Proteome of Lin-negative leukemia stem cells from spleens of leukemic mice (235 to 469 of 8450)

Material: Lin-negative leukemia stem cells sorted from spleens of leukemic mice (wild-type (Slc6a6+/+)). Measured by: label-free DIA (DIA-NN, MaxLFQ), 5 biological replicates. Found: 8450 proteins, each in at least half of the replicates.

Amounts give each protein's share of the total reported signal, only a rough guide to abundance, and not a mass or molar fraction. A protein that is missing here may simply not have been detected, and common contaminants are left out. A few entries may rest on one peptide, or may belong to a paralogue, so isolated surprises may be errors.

235. Tpm1: 0.072%
236. Tra2b: 0.072%
237. Rps17: 0.072%
238. Fkbp4: 0.072%
239. Srsf1: 0.071%
240. Hint1: 0.071%
241. Eef1d: 0.071%
242. Ptges3: 0.07%
243. Rpn1: 0.07%
244. Arpc4: 0.07%
245. Gpi: 0.069%
246. Ranbp1: 0.069%
247. Sepsecs: 0.069%
248. Actr2: 0.068%
249. Eif3e: 0.068%
250. Atp5pd: 0.067%
251. Trim28: 0.067%
252. Rps26: 0.067%
253. Cox6c: 0.066%
254. Ruvbl1: 0.066%
255. Atp5f1c: 0.066%
256. Tpm3-rs7: 0.065%
257. S100a9: 0.065%
258. Eef1b: 0.065%
259. Vim: 0.065%
260. Tln1: 0.065%
261. Prps2: 0.064%
262. Ces2g: 0.064%
263. Swap70: 0.064%
264. St13: 0.064%
265. Ddx39b: 0.063%
266. Cct7: 0.063%
267. Arhgdib: 0.062%
268. Cluh: 0.062%
269. Naca: 0.062%
270. Rbbp7: 0.062%
271. Cct3: 0.062%
272. Impdh2: 0.062%
273. Tcp1: 0.062%
274. Phb1: 0.062%
275. Anxa5: 0.062%
276. Tmpo: 0.061%
277. Cap1: 0.061%
278. Btf3: 0.061%
279. Stfa1: 0.061%
280. Rpl37a: 0.06%
281. Snd1: 0.06%
282. Ywhae: 0.06%
283. Ssb: 0.06%
284. Msn: 0.06%
285. Txnl1: 0.06%
286. Sord: 0.06%
287. Eif4b: 0.059%
288. Gnb2: 0.059%
289. Ifi47: 0.059%
290. Cstdc4: 0.059%
291. Cse1l: 0.059%
292. Rps29: 0.059%
293. Cyc1: 0.059%
294. Rab7a: 0.059%
295. Paics: 0.059%
296. Ywhah: 0.059%
297. Snrnp70: 0.059%
298. Rpl19: 0.058%
299. Flna: 0.058%
300. Ywhag: 0.058%
301. G3bp1: 0.058%
302. Gnai2: 0.058%
303. Ndufa4: 0.057%
304. Orc1: 0.057%
305. Nasp: 0.057%
306. Mthfd1: 0.057%
307. Vdac1: 0.057%
308. Gdi2: 0.057%
309. Stip1: 0.057%
310. Gpx1: 0.056%
311. Cltc: 0.056%
312. Elavl1: 0.056%
313. Dhx9: 0.056%
314. Serpinb1a: 0.056%
315. Psma4: 0.056%
316. Srsf7: 0.055%
317. Sub1: 0.055%
318. Tpt1: 0.055%
319. Snu13: 0.055%
320. Top1: 0.054%
321. Ube2n: 0.054%
322. Cdc42: 0.054%
323. Tardbp: 0.054%
324. Gsn: 0.054%
325. Lbr: 0.054%
326. Parp1: 0.054%
327. Atp5if1: 0.053%
328. Rpl28: 0.053%
329. Khsrp: 0.053%
330. Pik3ap1: 0.053%
331. Prdx3: 0.053%
332. Nolc1: 0.053%
333. Cotl1: 0.053%
334. Eif1/Eif1b: 0.052%
335. Eif4h: 0.052%
336. Sec61a1: 0.052%
337. Clic1: 0.052%
338. Ddx3x: 0.052%
339. Sumo2: 0.052%
340. Lgals9: 0.052%
341. Kpnb1: 0.052%
342. Hnrnpdl: 0.051%
343. Hdac1: 0.051%
344. Sec61b: 0.051%
345. Actbl2: 0.051%
346. Pdia6: 0.051%
347. Oat: 0.051%
348. Atp5po: 0.051%
349. Aprt: 0.051%
350. Hnrnph1: 0.051%
351. Acadl: 0.051%
352. Rplp2: 0.051%
353. Glrx3: 0.051%
354. Ube2d3: 0.05%
355. Wdr1: 0.05%
356. Lrrc59: 0.05%
357. Sf3b3: 0.05%
358. Ftl1: 0.05%
359. Dars1: 0.05%
360. Akr1b1: 0.049%
361. Rab6a: 0.049%
362. Dut: 0.049%
363. Gsto1: 0.049%
364. Ptma: 0.048%
365. Nudc: 0.048%
366. Dlst: 0.048%
367. Nup93: 0.048%
368. Psme2: 0.048%
369. Eif3d: 0.048%
370. Nop56: 0.048%
371. Psmc2: 0.048%
372. Acaa2: 0.048%
373. Uqcrc1: 0.048%
374. Phb2: 0.048%
375. Plek: 0.048%
376. H1-2: 0.048%
377. Pnp: 0.048%
378. Atp5me: 0.048%
379. Phgdh: 0.047%
380. Ywhab: 0.047%
381. Psme3: 0.047%
382. Cox6b1: 0.047%
383. Rpl39: 0.047%
384. Arpc5: 0.047%
385. Tma7: 0.047%
386. Eif3j1/Eif3j2: 0.047%
387. Bclaf1: 0.047%
388. Psat1: 0.046%
389. Psma3: 0.046%
390. Myl12b: 0.046%
391. Tmed9: 0.046%
392. Hmga1: 0.046%
393. Crip1: 0.046%
394. Aco2: 0.046%
395. Ube2l3: 0.046%
396. Mcm5: 0.046%
397. Snrpd1: 0.046%
398. Eif2s1: 0.046%
399. Ssr1: 0.046%
400. Tufm: 0.046%
401. Atp5pb: 0.045%
402. Psma6: 0.045%
403. Uqcrfs1: 0.045%
404. Ruvbl2: 0.045%
405. Eif2s3x: 0.045%
406. Adk: 0.045%
407. Psmc4: 0.045%
408. Actr3: 0.045%
409. Mdh1: 0.045%
410. Idh3a: 0.045%
411. Arpc2: 0.044%
412. Rexo2: 0.044%
413. Dek: 0.044%
414. Mta2: 0.044%
415. Adh5: 0.044%
416. Tmx1: 0.044%
417. Esd: 0.044%
418. Sdha: 0.044%
419. Rab11b: 0.044%
420. Eprs1: 0.044%
421. Arpc1b: 0.044%
422. Mcm7: 0.043%
423. Nars1: 0.043%
424. Fh: 0.043%
425. Purb: 0.043%
426. Psmd14: 0.043%
427. Vars1: 0.043%
428. U2af1: 0.043%
429. Gart: 0.043%
430. Bub3: 0.042%
431. Numa1: 0.042%
432. Mcm3: 0.042%
433. Arpc3: 0.042%
434. Psmc5: 0.042%
435. Dnaja2: 0.042%
436. Ddb1: 0.042%
437. Fen1: 0.042%
438. Pfas: 0.042%
439. Lman2: 0.042%
440. Kars1: 0.042%
441. Sae1: 0.042%
442. Ass1: 0.042%
443. Sf3b1: 0.042%
444. Alox5: 0.041%
445. Snrpa: 0.041%
446. Rsl1d1: 0.041%
447. Hadhb: 0.041%
448. Cad: 0.041%
449. Atp5f1d: 0.041%
450. Fubp1: 0.041%
451. Nop58: 0.041%
452. Psmb6: 0.041%
453. Raly: 0.041%
454. Magoh/Magohb: 0.041%
455. Eif3a: 0.041%
456. Sh3bgrl3: 0.041%
457. Uqcrc2: 0.041%
458. Eif3g: 0.04%
459. Ppp2r1a: 0.04%
460. Rbm14: 0.04%
461. Knop1: 0.04%
462. Cdk1: 0.04%
463. Top2a: 0.04%
464. Psmb1: 0.04%
465. Glo1: 0.039%
466. Coro1c: 0.039%
467. Api5: 0.039%
468. Sarnp: 0.039%
469. Mipep: 0.039%